Metabolites in Bacteroides caecimuris culture supernatant from modified brain heart infusion broth

Bacteroides caecimuris, a Bacteroidetes species isolated from the mouse caecum, was grown anaerobically in modified brain heart infusion broth to early stationary phase, with identity checked by 16S sequencing. The cell-free supernatant was extracted with methanol and measured by targeted HILIC LC-MS in negative ion mode. Bacteroides species characteristically ferment sugars to succinate, acetate and propionate, using fumarate as an electron acceptor.

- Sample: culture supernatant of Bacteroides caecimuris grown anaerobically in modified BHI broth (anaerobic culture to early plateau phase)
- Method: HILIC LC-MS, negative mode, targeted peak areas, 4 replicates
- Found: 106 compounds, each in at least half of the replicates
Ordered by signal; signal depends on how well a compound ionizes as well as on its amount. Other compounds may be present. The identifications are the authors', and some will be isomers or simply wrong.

molecule,detected_in
Succinic acid,4/4
Pyroglutamic acid,4/4
Glutamic acid,4/4
Arginine,4/4
Fumaric acid,4/4
Adenine,4/4
Xanthine,4/4
Threonine,4/4
Histidine,4/4
Uracil,4/4
Lysine,4/4
Serine,4/4
Leucine,4/4
N-Acetylleucine,4/4
Methionine,4/4
Uridine,4/4
Tyrosine,4/4
Phenylalanine,4/4
Inosine,4/4
Aspartic acid,4/4
N-Acetylserine,4/4
Valine,4/4
Tryptophan,4/4
Ornithine,4/4
4-Hydroxybenzaldehyde,4/4
Glycerol 3-phosphate,4/4
Glutamine,4/4
Guanosine,4/4
Carnosine,4/4
Taurine,4/4
Nicotinic acid,4/4
N-Acetylalanine,4/4
Alanine,4/4
3-Hydroxybutyric acid,4/4
N-Acetylmethionine,4/4
N-Acetylglutamic acid,4/4
Ketoleucine,4/4
N-Acetylphenylalanine,4/4
Pantothenic acid,4/4
Uric acid,4/4
Thymidine,4/4
3-Methyl-2-oxovaleric acid,4/4
Hippuric acid,4/4
Creatinine,4/4
Adenosine,4/4
Proline,4/4
Creatine,4/4
cAMP,4/4
cGMP,4/4
Xanthosine,4/4
N-Acetylcysteine,4/4
"2',3'-Cyclic CMP",4/4
Asparagine,4/4
Ribose,4/4
N-Acetylaspartic acid,4/4
Dihydroorotic acid,4/4
N-Acetyltryptophan,4/4
Deoxyuridine,4/4
Citrulline,4/4
Azelaic acid,4/4
Orotic acid,4/4
Thymine,4/4
N-Acetylasparagine,4/4
Phosphoethanolamine,4/4
Allantoin,4/4
Riboflavin,4/4
Pyrrole-2-carboxylic acid,4/4
CMP,4/4
Cytidine,3/4
Glucose 6-phosphate,4/4
Galactose 1-phosphate,4/4
4-Hydroxybenzoic acid,4/4
Shikimic acid,4/4
Glutathione,4/4
3-Hydroxybenzoic acid,4/4
Indoxyl sulfate,4/4
Biotin,4/4
Cysteic acid,4/4
UMP,4/4
trans-4-Hydroxyproline,4/4
6-Hydroxynicotinic acid,4/4
Pterin,4/4
Maleamic acid,4/4
4-Guanidinobutanoic acid,4/4
5-Hydroxylysine,4/4
Glucosamine 6-phosphate,4/4
AMP,4/4
GMP,3/4
Phosphoserine,4/4
dTMP,4/4
Ferulic acid,4/4
Cysteine,4/4
Hypotaurine,4/4
12-Hydroxylauric acid,4/4
Aminoisobutyric acid,4/4
NAD+,4/4
10-Hydroxydecanoic acid,4/4
Guanidoacetic acid,4/4
dCMP,4/4
Cinnamaldehyde,3/4
Deoxycytidine,4/4
Dihydroxyacetone phosphate,4/4
Glucosaminic acid,4/4
Glycocholic acid,3/4
Indolepyruvic acid,4/4
S-Carboxymethyl-cysteine,3/4

Succinic acid leads the list, with fumaric acid also among the most prominent compounds, matching the fumarate-reducing, succinate-producing fermentation typical of Bacteroides. The remaining top entries are mostly amino acids and nucleobases carried over from the broth.